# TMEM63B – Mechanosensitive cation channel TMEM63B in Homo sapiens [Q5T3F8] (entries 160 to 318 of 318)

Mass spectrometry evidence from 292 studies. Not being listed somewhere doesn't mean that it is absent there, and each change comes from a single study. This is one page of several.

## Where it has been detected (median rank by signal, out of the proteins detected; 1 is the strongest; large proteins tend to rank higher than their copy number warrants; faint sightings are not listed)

- HUVEC; #5200 of 8900 (2 studies, 5100 to 5300)
- SK-MEL-147 cells; #4900 of 8000 (1 study)
- MCF10A cells; #4700 of 7300 (4 studies, 3200 to 5100)
- aortic endothelial cells; #5100 of 8600 (1 study)
- PC-3 cells; #4800 of 7500 (3 studies, 3500 to 5800)
- head and neck squamous cell carcinoma tumor; #5300 of 9200 (1 study)
- skin organoid epidermis; #4700 of 7100 (1 study)
- GAMG cells; #4600 of 7000 (2 studies, 4400 to 4900)
- MelJuSo cells; #4500 of 6700 (1 study)
- synovial membrane; #4700 of 7000 (1 study)
- Merkel cell carcinoma xenograft tumor (Homo sapiens with Mus musculus); #5800 of 11000 (1 study)
- brain endothelial cells; #5200 of 8500 (1 study)
- RC-K8 cells; #5000 of 7800 (1 study)
- A375 cells; #4800 of 7200 (2 studies, 4300 to 5400)
- HFFF-TERT fibroblasts (Homo sapiens with human cytomegalovirus); #4900 of 7300 (1 study)
- 1321N1 cells; #6000 of 11000 (1 study)
- A549 cells; #5600 of 9300 (3 studies, 4800 to 6400)
- MDA-MB-468 cells; #6000 of 11000 (1 study)
- TT cells; #5200 of 8100 (1 study)
- giant cell tumor of bone cells; #4900 of 7000 (1 study)
- lymphoma cell lines; #5600 of 9100 (1 study)
- HaCaT cells; #5600 of 9000 (2 studies, 5500 to 5700)
- fibroblasts; #5200 of 7600 (1 study)
- MCF7 and T47D cells; #5200 of 7400 (1 study)
- COR-L24 cells; #5600 of 8500 (1 study)
- LS1034 cells; #5400 of 7900 (1 study)
- Flp-In T-REx 293 cells; #5500 of 8300 (1 study)
- KYSE-270 cells; #5600 of 8300 (1 study)
- SH-SY5Y cells; #6000 of 9400 (5 studies, 4800 to 6500)
- colorectal tumor; #6400 of 10000 (1 study)
- embryoid bodies; #6300 of 9500 (1 study)

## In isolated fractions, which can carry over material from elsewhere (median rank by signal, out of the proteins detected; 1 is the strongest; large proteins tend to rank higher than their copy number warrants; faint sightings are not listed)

- SH-SY5Y cells, cell surface; #310 of 2300 (1 study)
- A549 cells, late endosomes (Homo sapiens with Influenza A virus); #910 of 7200 (1 study)
- A549 cells, early endosomes (Homo sapiens with Influenza A virus); #1000 of 7400 (1 study)
- SK-N-AS cells, plasma membrane; #820 of 4400 (1 study)
- metastatic melanoma tissue, extracellular vesicles; #1000 of 6000 (1 study)
- HEK293 cells, exported nanoparticle-condensate complexes; #710 of 2500 (1 study)
- SEM cells, cell surface; #710 of 2400 (1 study)
- NLF cells, plasma membrane; #1000 of 4300 (1 study)
- neuroblastoma xenograft, plasma membrane; #1300 of 4300 (1 study)

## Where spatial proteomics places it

- cytoplasm (UniProt gives cell membrane and endoplasmic reticulum); MRC-5 cells

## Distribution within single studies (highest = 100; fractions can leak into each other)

- biliary tract cancer cell lines 100, thyroid cancer cells 87, kidney cancer cell lines 67, stomach cancer cell lines 66, down to haematopoietic and lymphoid cancer cell lines 33
- HCC1419 cells 100, MDA-MB-157 cells 77, T47D cells 74, HCC1143 cells 72, down to HCC38 cells 42
- SEM cells cell surface 100, TOM-1 cells cell surface 60
- SH-4 cells 100, SK-MEL-1 cells 71, SK-MEL-3 cells 58, G-361 cells 55, down to A375 cells 35
- TALL-104 cells 100, CCRF-SB cells 70, ALL-PO cells 66, A3 cells 63, down to 380 cells 22
- CAL-33 cells 100, Jurkat cells 33, SK-N-AS cells 31, HEK293T cells 30
- A431 cells 100, MCF7 cells 72, SK-MEL-2 cells 54, LPS141 cells 48, down to BLM cells 13
- fractions of MDA-MB-231 cells: large extracellular vesicles 100, motile vesicles 68, blebbisomes 66, small extracellular vesicles 33

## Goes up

- 6 Gy irradiation (48 h) vs untreated, in PBRM1 knockout cells [human 1BR3-hTERT immortalized fibroblasts]: 1.8× (n=2)
- ITM2B knockdown vs control [migrasomes purified from human 786-O renal carcinoma cells]: 1.5× (n=3)
- bleomycin (60 ug/mL, 72 h) vs DMSO control [human A549 lung adenocarcinoma cells]: 1.8× (n=5)
- differentiated cells vs stem cells [differentiated epithelial cells of human colon organoids grown in vitro vs stem cells of human colon organoids grown in vitro]: 1.6× (n=3)
- 1% O2 vs 20% O2 for 7 days [primary human coronary artery endothelial cells cultured for 7 days]: 1.9× (n=5)
- Torin plus ATR inhibitor vs Torin alone [cultured human cells (FamC set)]: 1.3× (n=4)
- STM METTL3 inhibitor vs DMSO [cultured human cells]: 1.4× (n=4)
- 14 days of differentiation (PBS) vs undifferentiated [human neural stem cells differentiated in culture for 14 days vs human neural stem cells in culture]: 2× (n=3)
- late basophilic stage vs proerythroblast/early basophilic stage [FACS-sorted erythroid cells from in vitro differentiation of human CD34+ hematopoietic stem and progenitor cells]: 1.5× (n=4)
- doxycycline-induced EWSR1-ERG knockdown vs untreated [human EW-3 Ewing sarcoma cells with doxycycline-inducible EWSR1-ERG shRNA]: 1.8× (n=3)
- 5 µM FRB44 vs untreated [patient-derived GNS166 glioma stem cells cultured as adherent neural stem cell cultures]: 1.7× (n=4)
- 5 µM FRB56 vs untreated [patient-derived GNS166 glioma stem cells cultured as adherent neural stem cell cultures]: 1.6× (n=4)
- chronic heat stress 39 °C for 4 days vs 37 °C, Hsp90β knockout [human HEK293T cells]: 1.9× (n=3)
- PNPLA3-I148M vs wild-type PNPLA3 [human Hep3B hepatoma cells with endogenous PNPLA3 (HiBiT-tagged)]: 1.3× (n=8)
- vaccinia virus infection (18 h) vs mock [human HFFF-TERT fibroblasts, cell-surface glycoprotein enrichment]: 1.7× (n=2)
- PHD2 and GSTP1 double knockout vs control [human HT29 colorectal cancer cells]: 2× (n=3)
- day 7 vs day 0 of differentiation [human imBMEP-A immortalized bone marrow erythroid progenitor cells]: 1.8× (n=8)
- Inflachromene (5 days) vs untreated [proliferative early-passage human IMR90 lung fibroblasts]: 1.6× (n=3)
- Ngn2-induced neurons (18 days) vs hiPSCs [human hiPSC-derived Ngn2-induced neurons vs human hiPSCs]: 8.2× (n=2)
- day 10 vs day 0 of neuronal differentiation [H9 human embryonic stem cells differentiating into induced neurons by NGN2 induction]: 1.7× (n=2)
- day 12 vs day 0 of neuronal differentiation [H9 human embryonic stem cells differentiating into induced neurons by NGN2 induction]: 2× (n=2)
- day 40 neurons vs undifferentiated iPSCs [human iPSC-derived NGN2-induced glial-free excitatory neurons (igNeurons) differentiated from iPSCs]: quantified only in Day 40 (n=3)
- day 7 of neuronal induction vs undifferentiated iPSCs [human iPSC-derived cells carrying doxycycline-inducible NGN2, cultured feeder-free]: 2.5× (n=3)
- day 14 of neuronal induction vs undifferentiated iPSCs [human iPSC-derived cells carrying doxycycline-inducible NGN2, cultured feeder-free]: 3.1× (n=3)
- day 3 of neuronal differentiation vs undifferentiated iPSCs [human KOLF2.1J iPSCs differentiated into neurons in culture]: 2.4× (n=5)
- day 7 of neuronal differentiation vs undifferentiated iPSCs [human KOLF2.1J iPSCs differentiated into neurons in culture]: 6.1× (n=5)
- day 10 of neuronal differentiation vs undifferentiated iPSCs [human KOLF2.1J iPSCs differentiated into neurons in culture]: 6× (n=5)
- day 14 of neuronal differentiation vs undifferentiated iPSCs [human KOLF2.1J iPSCs differentiated into neurons in culture]: 6.9× (n=5); this study has 2 more such comparisons
- day 7 of differentiation vs day 0 iPSCs [human Ff-I01 iPSCs differentiated into hepatocyte-like cells in 2D culture]: 2.2× (n=3)
- day 9 of differentiation vs day 0 iPSCs [human Ff-I01 iPSCs differentiated into hepatocyte-like cells in 2D culture]: 2.6× (n=3)
- day 11 of differentiation vs day 0 iPSCs [human Ff-I01 iPSCs differentiated into hepatocyte-like cells in 2D culture]: 2.8× (n=3)
- day 13 of differentiation vs day 0 iPSCs [human Ff-I01 iPSCs differentiated into hepatocyte-like cells in 2D culture]: 5.7× (n=3); this study has 2 more such comparisons
- imatinib vs untreated in K562 [human K562 chronic myeloid leukemia cells and their imatinib-resistant derivative ImR]: 1.5× (n=4)
- STARD7 shRNA knockdown vs control shRNA [human MCF7 breast cancer cells]: 1.8× (n=3)
- palbociclib (7 days) vs DMSO, in serum-containing medium [human MDA-MB-231 breast cancer cells]: 1.8× (n=2)
- palbociclib (7 days) vs DMSO, serum-free medium for the last 24 h [human MDA-MB-231 breast cancer cells]: 1.5× (n=3)
- M1 polarization (LPS + IFN-gamma) vs M2 polarization (IL-4 + IL-13) [in vitro polarized macrophages derived from blood monocytes of healthy donors]: 13× (n=3)
- RMC-7977 (168 h) vs DMSO [human PANC-1 pancreatic cancer cells]: 1.6× (n=3)
- day 18 vs day 0 of neuronal induction, 2D culture [human ReNcell neural stem cells differentiated into neurons]: 1.8× (n=2)
- day 8 vs day 0 of neuronal induction, 3D culture [human ReNcell neural stem cells differentiated into neurons]: 1.6× (n=2)
- day 18 vs day 0 of neuronal induction, 3D culture [human ReNcell neural stem cells differentiated into neurons]: 2.1× (n=2)
- palbociclib 6 days vs 2 days [human RPE1 cells arrested in G1 with palbociclib]: 1.5× (n=3)
- differentiated vs undifferentiated, wild type [human SH-SY5Y neuroblastoma cells]: quantified only in Diff WT (n=3)
- FT671 vs DMSO, undifferentiated [human SH-SY5Y neuroblastoma cells]: quantified only in Undiff FT671 (n=3)
- retinoic acid in 10% FBS for 6 days vs undifferentiated [human SH-SY5Y neuroblastoma cells]: 2.9× (n=3)
- retinoic acid then retinoic acid plus TPA in 10% FBS for 6 days vs undifferentiated [human SH-SY5Y neuroblastoma cells]: 3.8× (n=3)
- retinoic acid in 3% FBS for 6 days vs undifferentiated [human SH-SY5Y neuroblastoma cells]: 2.4× (n=3)
- retinoic acid then retinoic acid plus TPA in 3% FBS for 6 days vs undifferentiated [human SH-SY5Y neuroblastoma cells]: 3.1× (n=3)
- differentiation for 10 days vs undifferentiated, wild type [human SH-SY5Y neuroblastoma cells]: 2.2× (n=3)
- hypoxia vs normoxia, both at pH 6.4 [human SW1222 colorectal cancer cells]: 1.7× (n=3)
- acidic pH 6.4 vs pH 7.4, both in hypoxia [human SW1222 colorectal cancer cells]: 1.5× (n=3)
- day 90 vs day 60 [intact dorsal forebrain-enriched telencephalic organoids grown from human H9 embryonic stem cells]: 1.4× (n=3)
- PMA-differentiated M0 macrophages vs undifferentiated THP-1 monocytes [PMA-differentiated human THP-1 macrophages vs human THP-1 cells]: 3.6× (n=3)
- Nutlin-3a (24 h) vs DMSO, in parental cells [human U2OS osteosarcoma cells]: 2.2× (n=10)
- Nutlin-3a (24 h) vs DMSO, in RFX7 knock-out cells [human U2OS osteosarcoma cells]: 2.1× (n=10)

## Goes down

- colon tumour vs non-tumour mucosa [extracellular vesicles isolated from the interstitium of human colon tissue]: 2.3× (n=10)
- embryoid bodies vs iPSCs [embryoid bodies differentiated from human hi12 iPSCs vs human hi12 induced pluripotent stem cells]: 1.7× (n=3)
- indisulam (24 h) vs DMSO [human HCT116 cells]: 1.7× (n=6)
- HNF4A DNA-binding domain deletion vs wild type, at day 16 [immature hepatocytes (day 16 of differentiation) derived from human embryonic stem cells]: quantified only in Day 16 WT (n=4)
- RNF19B activation vs non-targeting control, both after CTL019 CAR-T cells [human JeKo-1 mantle cell lymphoma cells with CRISPR activation]: 2.5× (n=3)
- chronic BRAF-inhibitor resistant vs parental, both DMSO-treated [human K029A melanoma cells]: 2× (n=3)
- CDS2 knockout vs control sgRNA [human K562 leukemia cells]: 1.5× (n=4)
- PUM2 siRNA vs non-targeting siRNA [human KGN granulosa tumor cells]: 1.9× (n=3)
- LNCaP prostate cancer cells vs benign RWPE-1 cells, both in MEM [human LNCaP prostate cancer cells vs human RWPE-1 benign prostate epithelial cells]: 2× (n=3)
- lung tumor vs normal tumor-adjacent tissue [lung tissue of non-small cell lung cancer patients]: 2.1× (n=25)
- 48 h after enzymatic dissociation vs undissociated monolayer [human induced pluripotent stem cell-derived retinal pigment epithelium monolayers]: 1.3× (n=3)
- 10 µM TBBPA vs DMSO (8 days) [in vitro differentiated human SGBS adipocytes]: 2.3× (n=4)
- 10 µM TCBPA vs DMSO (8 days) [in vitro differentiated human SGBS adipocytes]: 2.3× (n=4)
- MPP8 knockout vs non-targeting control [human SK-N-BE2 neuroblastoma cells expressing Cas9]: quantified only in NTC control (n=3)

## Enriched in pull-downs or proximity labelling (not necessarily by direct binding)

- CD47 pull-down vs control vector [anti-HA pull-downs from human glioblastoma cells]: quantified only in CD47 full length (n=3)
- wild-type envelope pull-down vs control pull-down [anti-FLAG pull-downs from human HaCaT keratinocytes expressing FLAG-tagged dengue virus envelope protein]: quantified only in HaCaT WT E (n=3)
- E273T envelope pull-down vs control pull-down [anti-FLAG pull-downs from human HaCaT keratinocytes expressing FLAG-tagged dengue virus envelope protein]: quantified only in HaCaT E273T (n=3)
- FLAG-ACAD11 pull-down vs empty vector control pull-down [anti-FLAG pull-downs from human HEK293 cells]: 12× (n=5)
- EGFP-MAST1 truncation mast27 pull-down vs EGFP alone [GFP-Trap pull-downs from human HEK293 cells overexpressing EGFP-tagged constructs]: quantified only in MAST1 trunc 27 (n=3)
- EGFP-MAST1 truncation mast116 pull-down vs EGFP alone [GFP-Trap pull-downs from human HEK293 cells overexpressing EGFP-tagged constructs]: quantified only in MAST1 trunc 116 (n=3)
- EGFP-MAST1 truncation mast168 pull-down vs EGFP alone [GFP-Trap pull-downs from human HEK293 cells overexpressing EGFP-tagged constructs]: quantified only in MAST1 trunc 168 (n=3)
- biotinylated glycoproteins vs non-biotinylated background, parental cells [cell surface of human 293T cells]: 170× (n=4)
- with hydroxylamine vs without hydroxylamine [acyl-biotin exchange pull-downs from human HEK293T cells]: quantified only in with hydroxylamine (n=2)
- mEGFP-SEC22B pull-down vs mEGFP alone pull-down [GFP-Trap pull-downs from lentivirally transduced human HUVECs]: quantified only in SEC22B-GFP (n=3)
- endocytosed biotinylated capture vs control capture, hypoxia [streptavidin pull-downs from patient-derived glioblastoma culture U3047MG]: 5.1× (n=3)
- endocytosed biotinylated capture vs control capture, hypoxia [streptavidin pull-downs from patient-derived glioblastoma culture U3017MG]: 6.7× (n=3)
- LAMTOR1-GFP pull-down vs GFP alone, in USP32 wild-type cells [GFP-Trap pull-downs from transfected human RPE-1 cells]: quantified only in USP32 WT (n=3)
- surface-biotinylated capture vs control capture, normoxia [streptavidin pull-downs from human U87MG glioma cells]: quantified only in Surface normoxia (n=3)
- endocytosed biotinylated capture vs control capture, normoxia [streptavidin pull-downs from human U87MG glioma cells]: quantified only in Endocytosed normoxia (n=3)
- endocytosed biotinylated capture vs control capture, hypoxia [streptavidin pull-downs from human U87MG glioma cells]: quantified only in Endocytosed hypoxia (n=3)

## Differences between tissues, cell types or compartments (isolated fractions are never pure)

- nuclear vs cytoplasmic fraction, mock-infected [Homo sapiens foreskin fibroblasts]: 2.6× higher (n=3)
- neurites vs somata, wild-type ZNF804A [Homo sapiens iPSC-derived cortical neurons]: 1.6× lower (n=5)
- MoVes vs small EVs [extracellular vesicles from human MDA-MB-231 breast cancer cells]: 2.1× higher (n=3)
- nucleus vs whole cell input [human neural stem cells]: 1.7× higher (n=4)
- nucleus vs cytosol [human neural stem cells]: 2.2× higher (n=4)
- hSYN1::dTomato+ neurons vs SOX2::EGFP+ progenitors at day 40 [Homo sapiens]: 2.1× higher (n=3)
- hSYN1::dTomato+ neurons vs SOX2::EGFP+ progenitors at day 60 [Homo sapiens]: 2.2× higher (n=3)
- hSYN1::dTomato+ neurons vs SOX2::EGFP+ progenitors at day 90 [Homo sapiens]: 2× higher (n=3)
- hSYN1::dTomato+ neurons vs SOX2::EGFP+ progenitors at day 120 [Homo sapiens]: 1.7× higher (n=3)

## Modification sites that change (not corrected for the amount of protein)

- S102 phosphorylation (Q5T3F8): 10% serum (10 min) vs untreated [human cardiac myocytes (HCM) in culture]: 1.7× higher (n=4)
- S111 phosphorylation (Q5T3F8): CRP-XL (10 µg/ml, 5 min) vs resting [washed blood platelets from healthy adult volunteers]: 1.7× higher (n=5)
- S111 phosphorylation (Q5T3F8): Salmonella infection (30 min) vs uninfected [human HCT116 cells]: 3.1× higher (n=3)
- S111 phosphorylation (Q5T3F8): Salmonella infection for 2 h vs 30 min [human HCT116 cells]: 2× lower (n=3)
- S111 phosphorylation (Q5T3F8): cisplatin for 24 h vs untreated, V5 control cells [human OVCAR5 ovarian cancer cells]: 2.6× higher (n=4)
- S111 phosphorylation (Q5T3F8): okadaic acid vs untreated [human retinal pigment epithelial cells]: 1.5× higher (n=3)
- S111 phosphorylation (Q5T3F8): DYRK1B-SFB overexpression (doxycycline, 36 h) vs DYRK1B control line [human RPE1 epithelial cells]: 1.9× higher (n=2)
- S113 phosphorylation (Q5T3F8): CRP-XL (10 µg/ml, 5 min) vs resting [washed blood platelets from healthy adult volunteers]: 1.4× lower (n=5)
- S113 and/or S115 phosphorylation (Q5T3F8): Salmonella infection (30 min) vs uninfected [human HCT116 cells]: 3.1× higher (n=3)
- S113 and/or S115 phosphorylation (Q5T3F8): Salmonella infection for 2 h vs 30 min [human HCT116 cells]: 2× lower (n=3)
- S114 phosphorylation (Q5T3F8): cisplatin for 24 h vs untreated, V5 control cells [human OVCAR5 ovarian cancer cells]: 2.3× higher (n=4)
- S114 phosphorylation (Q5T3F8): cisplatin for 24 h vs untreated, V5-CT45 cells [human OVCAR5 ovarian cancer cells]: 1.7× higher (n=4)
- S115 phosphorylation (Q5T3F8): 10% serum (10 min) vs untreated [human cardiac myocytes (HCM) in culture]: 78× lower (n=4)
- S115 phosphorylation (Q5T3F8): 10% serum (10 min) vs untreated [human DLD-1 cells]: 18× lower (n=4)
- S115 phosphorylation (Q5T3F8): cisplatin for 24 h vs untreated, V5 control cells [human OVCAR5 ovarian cancer cells]: 2.3× higher (n=4)
- S115 phosphorylation (Q5T3F8): cisplatin for 24 h vs untreated, V5-CT45 cells [human OVCAR5 ovarian cancer cells]: 1.7× higher (n=4)